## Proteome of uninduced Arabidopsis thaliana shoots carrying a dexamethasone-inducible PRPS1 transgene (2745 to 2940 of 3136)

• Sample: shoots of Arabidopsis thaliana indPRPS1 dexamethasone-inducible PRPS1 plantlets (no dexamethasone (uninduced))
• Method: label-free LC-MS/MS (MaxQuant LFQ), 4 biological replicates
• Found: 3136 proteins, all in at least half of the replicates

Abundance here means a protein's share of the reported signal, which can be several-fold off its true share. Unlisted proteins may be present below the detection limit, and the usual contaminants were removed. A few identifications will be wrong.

2745. PP2A regulatory subunit TAP46 (TAP46)  10 ppm, found in 2 of 4
2746. splicing factor, putative (At5g64270)  10 ppm, found in 3 of 4
2747. unknown protein (At5g52420)  10 ppm
2748. Ubiquitin-activating enzyme E1 2 (UBA2)  10 ppm, found in 3 of 4
2749. P-loop containing nucleoside triphosphate hydrolases superfamily protein (AT5G11480.1)  10 ppm, found in 3 of 4
2750. Nuclear transport factor 2 (NTF2) family protein with RNA binding (RRM-RBD-RNP motifs) domain (AT2G03640)  10 ppm, found in 3 of 4
2751. Zn-dependent exopeptidases superfamily protein (At5g04710)  10 ppm
2752. Lon protease homolog 1, mitochondrial (LON1)  10 ppm
2753. Monofunctional riboflavin biosynthesis protein RIBA 2, chloroplastic (RIBA2)  10 ppm, found in 3 of 4
2754. Peroxisome biogenesis protein 22 (PEX22)  10 ppm
2755. cAMP-regulated phosphoprotein 19-related protein (AT1G69510)  10 ppm
2756. ADP-ribosylation factor GTPase-activating protein AGD7 (AGD7)  10 ppm, found in 3 of 4
2757. Tetratricopeptide repeat (TPR)-like superfamily protein (At3g05625)  10 ppm
2758. Ubiquitin carboxyl-terminal hydrolase 2 (UCH2)  10 ppm
2759. Plant intracellular Ras-group-related LRR protein 4 (PIRL4)  10 ppm, found in 3 of 4
2760. Thiamine biosynthetic bifunctional enzyme TH1, chloroplastic (TH1)  10 ppm
2761. alpha/beta-Hydrolases superfamily protein (AT3G24420.1)  10 ppm
2762. Ribokinase (RBSK)  10 ppm, found in 3 of 4
2763. wound-responsive protein-related (At3g07230)  10 ppm, found in 2 of 4
2764. ABC transporter B family member 2 (ABCB2)  10 ppm
2765. ADP,ATP carrier protein 2, chloroplastic (AATP2)  10 ppm, found in 3 of 4
2766. Serrate RNA effector molecule (SE)  10 ppm
2767. Ras-related protein RABA1d (RABA1D)  10 ppm, found in 3 of 4
2768. Protein EMBRYO DEFECTIVE 514 (EMB514)  9.9 ppm
2769. NEDD8-activating enzyme E1 catalytic subunit (ECR1)  9.9 ppm
2770. ARM repeat superfamily protein (At1g23180)  9.9 ppm
2771. Palmitoyl-monogalactosyldiacylglycerol delta-7 desaturase, chloroplastic (ADS3)  9.9 ppm, found in 3 of 4
2772. Kinase-related protein of unknown function (DUF1296) (At3g07660)  9.8 ppm
2773. Polyadenylate-binding protein-interacting protein 4 (CID4)  9.8 ppm
2774. Polyadenylate-binding protein RBP47C' (RBP47C'/RBP47C)  9.8 ppm
2775. Serine/threonine-protein kinase SRK2G (SRK2G/SRK2H)  9.8 ppm, found in 3 of 4
2776. Monosaccharide-sensing protein 1 (MSSP1)  9.8 ppm
2777. NAD(P)H-quinone oxidoreductase subunit O, chloroplastic (ndhO)  9.8 ppm, found in 2 of 4
2778. Probable carotenoid cleavage dioxygenase 4, chloroplastic (CCD4)  9.7 ppm, found in 3 of 4
2779. SIT4 phosphatase-associated family protein (At3g45190)  9.7 ppm
2780. Protease Do-like 9 (DEGP9)  9.7 ppm
2781. Glucan endo-1,3-beta-glucosidase 3 (At2g01630)  9.7 ppm, found in 3 of 4
2782. Glutaredoxin-C1 (GRXC1)  9.7 ppm
2783. Phosphoenolpyruvate carboxylase family protein (AT2G43180)  9.7 ppm, found in 3 of 4
2784. OVARIAN TUMOR DOMAIN-containing deubiquitinating enzyme 5 (OTU5)  9.6 ppm, found in 3 of 4
2785. Enoyl-CoA delta isomerase 2, peroxisomal (ECI2)  9.6 ppm
2786. ARM repeat superfamily protein (At4g27640)  9.6 ppm
2787. alpha/beta-Hydrolases superfamily protein (AT3G47560)  9.6 ppm, found in 2 of 4
2788. S-adenosyl-L-methionine-dependent methyltransferases superfamily protein (At2g22400)  9.6 ppm, found in 3 of 4
2789. Proteinase inhibitor, propeptide (At1g71950)  9.6 ppm, found in 3 of 4
2790. Calcium-binding EF hand family protein (At1g64850)  9.5 ppm
2791. LYR family of Fe/S cluster biogenesis protein (At5g61220)  9.4 ppm, found in 2 of 4
2792. GTPase ERA-like, chloroplastic (At5g66470)  9.4 ppm
2793. Protein EXORDIUM (EXO)  9.3 ppm
2794. Tetratricopeptide repeat (TPR)-like superfamily protein (At1g04190)  9.3 ppm
2795. Nuclear pore complex protein NUP155 (NUP155)  9.3 ppm
2796. Protein Iojap, chloroplastic (IJ)  9.2 ppm, found in 3 of 4
2797. ABC transporter B family member 21 (ABCB21/ABCB4)  9.2 ppm, found in 3 of 4
2798. Large ribosomal subunit protein uL30z (RPL7A)  9.2 ppm, found in 2 of 4
2799. Ubiquitin-conjugating enzyme family protein (At1g51730)  9.2 ppm
2800. DnaJ protein P58IPK homolog (P58IPK)  9.2 ppm
2801. Octicosapeptide/Phox/Bem1p family protein (At5g09620)  9.2 ppm, found in 3 of 4
2802. Probable galactinol--sucrose galactosyltransferase 5 (RFS5)  9.1 ppm
2803. Mechanosensitive ion channel protein 1, mitochondrial (MSL1)  9.1 ppm
2804. Serine/arginine-rich-splicing factor SR34 (SR34)  9 ppm, found in 2 of 4
2805. Prolyl 4-hydroxylase 5 (P4H5)  9 ppm, found in 3 of 4
2806. ribosomal protein-related (At1g16790)  9 ppm
2807. SNARE-like superfamily protein (At5g02280)  9 ppm
2808. KH domain-containing protein (At1g33680)  8.9 ppm
2809. GroES-like zinc-binding alcohol dehydrogenase family protein (At5g61510)  8.9 ppm
2810. Casein kinase 1-like protein 2 (CKL2)  8.9 ppm, found in 2 of 4
2811. Callose synthase 3 (CALS3)  8.9 ppm, found in 3 of 4
2812. Cinnamyl alcohol dehydrogenase 5 (CAD5)  8.9 ppm
2813. Dehydrogenase/reductase SDR family member FEY (FEY)  8.9 ppm
2814. LIM domain-containing protein WLIM2b (WLIM2B)  8.8 ppm, found in 3 of 4
2815. Protein VACUOLELESS1 (VCL1)  8.8 ppm
2816. Glutathione S-transferase family protein (AT4G19880)  8.8 ppm, found in 2 of 4
2817. Glycine-rich RNA-binding protein RZ1C (RZ1C)  8.8 ppm, found in 2 of 4
2818. Cathepsin B-like protease 2 (CATHB2)  8.8 ppm
2819. Mitochondrial import receptor subunit TOM20-3 (TOM20-3)  8.8 ppm, found in 3 of 4
2820. Protein ORANGE, chloroplastic (OR)  8.8 ppm, found in 3 of 4
2821. Disease resistance protein (TIR-NBS-LRR class) (At5g11250)  8.8 ppm, found in 2 of 4
2822. Deoxyhypusine hydroxylase (At3g58180)  8.7 ppm, found in 3 of 4
2823. FAD/NAD(P)-binding oxidoreductase family protein (AT5G11330)  8.7 ppm
2824. Protein REGULATOR OF FATTY ACID COMPOSITION 3, chloroplastic (RFC3)  8.7 ppm, found in 3 of 4
2825. DEAD-box ATP-dependent RNA helicase 14 (RH14/RH46)  8.7 ppm
2826. UDP-glycosyltransferase 87A1 (UGT87A1)  8.7 ppm
2827. Serine/threonine protein phosphatase 2A regulatory subunit B''alpha (B''ALPHA)  8.7 ppm, found in 3 of 4
2828. Fes1A (At3g09350)  8.7 ppm
2829. Ubiquitin system component Cue protein (AT1G27752)  8.6 ppm
2830. ARF guanine-nucleotide exchange factor GNOM (GN)  8.6 ppm
2831. Non-specific lipid transfer protein GPI-anchored 14 (LTPG14/LTPG13)  8.6 ppm, found in 3 of 4
2832. Probable methyltransferase At1g29790 (CLSC5)  8.6 ppm
2833. Glucose-6-phosphate/phosphate translocator 1, chloroplastic (GPT1)  8.6 ppm, found in 3 of 4
2834. Cyclase-like protein 1 (CYCLASE1)  8.5 ppm, found in 2 of 4
2835. Protein of unknown function (DUF760) (At1g32160)  8.5 ppm
2836. Protein unc-13 homolog (PATROL1)  8.4 ppm
2837. Conserved oligomeric Golgi complex subunit 5 (COG5)  8.4 ppm
2838. Nuclear pore complex protein NUP50A (NUP50A)  8.4 ppm
2839. Ran BP2/NZF zinc finger-like superfamily protein (At3g15680)  8.4 ppm, found in 2 of 4
2840. Chorismate mutase 1, chloroplastic (CM1)  8.4 ppm, found in 3 of 4
2841. Phosphorylase superfamily protein (AT4G24350)  8.3 ppm
2842. Sugar isomerase (SIS) family protein (At5g52190)  8.3 ppm, found in 3 of 4
2843. unknown protein (At2g44870)  8.3 ppm, found in 3 of 4
2844. Plastidial pyruvate kinase 3, chloroplastic (PKP3)  8.3 ppm
2845. Protein disulfide isomerase-like 1-6 (PDIL1-6)  8.2 ppm, found in 3 of 4
2846. SNARE-interacting protein KEULE (KEU)  8.2 ppm
2847. Callose synthase 9 (CALS9)  8.1 ppm
2848. Probable inactive ATP-dependent zinc metalloprotease FTSHI 4, chloroplastic (FTSHI4)  8.1 ppm
2849. P-loop containing nucleoside triphosphate hydrolases superfamily protein (AT4G27680)  8.1 ppm, found in 3 of 4
2850. S-adenosyl-L-methionine-dependent methyltransferases superfamily protein (AT4G33110)  8 ppm, found in 2 of 4
2851. Myosin-17 (XI-K)  8 ppm, found in 3 of 4
2852. Translation initiation factor IF3-4, chloroplastic (IF3-4)  8 ppm
2853. Putative L-ascorbate peroxidase 6 (APX6)  8 ppm
2854. Uncharacterized protein At3g49140 (At3g49140)  8 ppm
2855. Protein NRT1/ PTR FAMILY 8.3 (NPF8.3)  8 ppm, found in 3 of 4
2856. Protein SLOW WALKER 1 (SWA1)  8 ppm, found in 3 of 4
2857. HIPL1 protein (HIPL1)  7.9 ppm
2858. Sterol 14-demethylase (CYP51G1)  7.9 ppm
2859. Early nodulin-like protein 8 (ENODL8)  7.9 ppm
2860. Protein VTE6, chloroplastic (VTE6)  7.9 ppm, found in 2 of 4
2861. SNARE-like superfamily protein (At1g80500)  7.9 ppm
2862. Translation initiation factor SUI1 family protein (At5g11900)  7.9 ppm, found in 3 of 4
2863. Probable ribosome-binding factor A, chloroplastic (At4g34730)  7.8 ppm, found in 3 of 4
2864. S-adenosyl-L-methionine-dependent methyltransferases superfamily protein (At3g01660)  7.8 ppm, found in 3 of 4
2865. E3 ubiquitin-protein ligase listerin (At5g58410)  7.8 ppm, found in 3 of 4
2866. Glutamine-dependent NAD(+) synthetase (At1g55090)  7.8 ppm, found in 3 of 4
2867. High mobility group B protein 5 (HMGB5)  7.8 ppm
2868. Protein IQ-DOMAIN 29 (IQD29)  7.7 ppm, found in 3 of 4
2869. Multiple organellar RNA editing factor 1, mitochondrial (MORF1)  7.7 ppm
2870. Ribosomal protein L1p/L10e family (At3g58660)  7.7 ppm, found in 3 of 4
2871. unknown protein (At5g23920)  7.6 ppm, found in 3 of 4
2872. Cytochrome P450 86A2 (CYP86A2)  7.6 ppm
2873. Peroxisomal membrane protein 11C (PEX11C)  7.5 ppm, found in 2 of 4
2874. 1-(5-phosphoribosyl)-5-[(5-phosphoribosylamino)methylideneamino] imidazole-4-carboxamide isomerase HISN3, chloroplastic (HISN3)  7.5 ppm, found in 3 of 4
2875. B3 domain-containing protein REM19 (REM19)  7.4 ppm, found in 3 of 4
2876. Protein kinase superfamily protein (At5g14720)  7.4 ppm, found in 3 of 4
2877. Light-harvesting complex-like protein OHP1, chloroplastic (OHP1)  7.4 ppm, found in 3 of 4
2878. Glutaredoxin family protein (At1g64500)  7.3 ppm
2879. Pre-mRNA-splicing factor SPF27 homolog (MOS4)  7.3 ppm
2880. AP-2 complex subunit sigma (AP17)  7.3 ppm
2881. Probable proteasome inhibitor (At3g53970)  7.2 ppm, found in 2 of 4
2882. Protein SWOLLEN 1 (SWO1)  7.2 ppm
2883. Copper amine oxidase family protein (AT4G12290.1)  7.2 ppm, found in 2 of 4
2884. Glycine-rich RNA-binding protein 5, mitochondrial (RBG5)  7.2 ppm, found in 2 of 4
2885. Serine/threonine protein phosphatase 2A 55 kDa regulatory subunit B' delta isoform (B'DELTA)  7.1 ppm, found in 3 of 4
2886. NAD(P)-binding Rossmann-fold superfamily protein (At1g66130)  7.1 ppm, found in 3 of 4
2887. Vacuolar protein sorting-associated protein 29 (VPS29)  7.1 ppm
2888. Linoleate 9S-lipoxygenase 1 (LOX1)  7 ppm
2889. Pentatricopeptide repeat-containing protein At3g49240, mitochondrial (EMB1796)  7 ppm, found in 3 of 4
2890. Uncharacterized protein At1g32220, chloroplastic (At1g32220)  7 ppm, found in 2 of 4
2891. DEAD-box ATP-dependent RNA helicase 50 (RH50)  7 ppm
2892. Protein kinase family protein with ARM repeat domain (At2g40730)  6.9 ppm, found in 3 of 4
2893. tubulin-tyrosine ligases (At1g77550)  6.9 ppm
2894. Ferredoxin-2, chloroplastic (FD2)  6.9 ppm
2895. Probable protein phosphatase 2C 26 (At2g30170)  6.9 ppm
2896. Protein WEAK CHLOROPLAST MOVEMENT UNDER BLUE LIGHT 1 (WEB1)  6.9 ppm
2897. Serine decarboxylase (SDC)  6.9 ppm, found in 3 of 4
2898. UDP-glycosyltransferase 71B7 (UGT71B7)  6.8 ppm
2899. Phosphoglycerate mutase family protein (At4g38370)  6.7 ppm, found in 3 of 4
2900. DEAD-box ATP-dependent RNA helicase 53, mitochondrial (RH53)  6.7 ppm, found in 2 of 4
2901. Dynamin-related protein 3B (DRP3B)  6.7 ppm, found in 2 of 4
2902. Phosphatidylserine decarboxylase proenzyme 3 (PSD3)  6.6 ppm
2903. Syntaxin-122 (SYP122)  6.6 ppm, found in 3 of 4
2904. Polyadenylate-binding protein RBP47A (RBP47A)  6.6 ppm, found in 2 of 4
2905. unknown protein (AT2G34310)  6.6 ppm
2906. Metallo-hydrolase/oxidoreductase superfamily protein (At1g29700)  6.5 ppm, found in 2 of 4
2907. RNA-binding (RRM/RBD/RNP motifs) family protein (AT5G40490.1)  6.5 ppm
2908. Galactose mutarotase-like superfamily protein (At4g23730)  6.5 ppm, found in 3 of 4
2909. SKP1-like protein 1B (SKP1B)  6.5 ppm, found in 2 of 4
2910. La-related protein 1C (LARP1C)  6.5 ppm
2911. 2-dehydro-3-deoxyphosphooctonate aldolase 2 (KDSA2)  6.4 ppm
2912. Leucine-rich repeat receptor-like serine/threonine-protein kinase BAM1 (BAM1)  6.4 ppm, found in 2 of 4
2913. Ammonium transporter 2 (AMT2)  6.4 ppm, found in 3 of 4
2914. Phenolic glucoside malonyltransferase 1 (PMAT1)  6.4 ppm, found in 3 of 4
2915. ribosomal protein L29 family protein (At1g07830)  6.4 ppm
2916. exocyst subunit exo70 family protein H7 (AT5G59730)  6.3 ppm
2917. Bidirectional sugar transporter SWEET11 (SWEET11)  6.3 ppm, found in 2 of 4
2918. Protein kinase superfamily protein (AT3G63260)  6.3 ppm, found in 2 of 4
2919. Uncharacterized TPR repeat-containing protein At2g32450 (At2g32450)  6.3 ppm
2920. selenium binding (At4g31360)  6.2 ppm
2921. unknown protein (At2g36835)  6.2 ppm, found in 2 of 4
2922. Probable low-specificity L-threonine aldolase 2 (THA2)  6.2 ppm
2923. P-loop containing nucleoside triphosphate hydrolases superfamily protein (At2g18770)  6.2 ppm, found in 3 of 4
2924. DNA-directed RNA polymerases II and IV subunit 5A (NRPB5A)  6.2 ppm, found in 2 of 4
2925. Proline-rich receptor-like protein kinase PERK1 (PERK1)  6.1 ppm, found in 2 of 4
2926. Leucine-rich repeat receptor-like serine/threonine/tyrosine-protein kinase SOBIR1 (SOBIR1)  6.1 ppm, found in 3 of 4
2927. Transmembrane 9 superfamily member 3 (TMN3)  6.1 ppm, found in 2 of 4
2928. alpha/beta-Hydrolases superfamily protein (AT1G35420)  6.1 ppm, found in 2 of 4
2929. Probable manganese-transporting ATPase PDR2 (PDR2)  6 ppm
2930. Transcription factor MAMYB (MAMYB)  6 ppm, found in 2 of 4
2931. Vacuolar protein sorting-associated protein 9A (VPS9A)  6 ppm
2932. unknown protein (AT2G17240.1)  6 ppm, found in 2 of 4
2933. Nudix hydrolase 1 (NUDT1)  5.9 ppm, found in 3 of 4
2934. Serine protease SPPA, chloroplastic (SPPA)  5.9 ppm, found in 2 of 4
2935. AAA-type ATPase family protein (At4g02480)  5.9 ppm, found in 3 of 4
2936. ATP-dependent 6-phosphofructokinase 5, chloroplastic (PFK5)  5.9 ppm, found in 2 of 4
2937. Glutathione S-transferase U16 (GSTU16)  5.9 ppm, found in 2 of 4
2938. Guanine nucleotide-binding protein subunit beta (GB1)  5.9 ppm, found in 3 of 4
2939. Bifunctional fucokinase/GDP-fucose pyrophosphorylase (FKGP)  5.9 ppm
2940. unknown protein (AT2G04280.1)  5.9 ppm, found in 2 of 4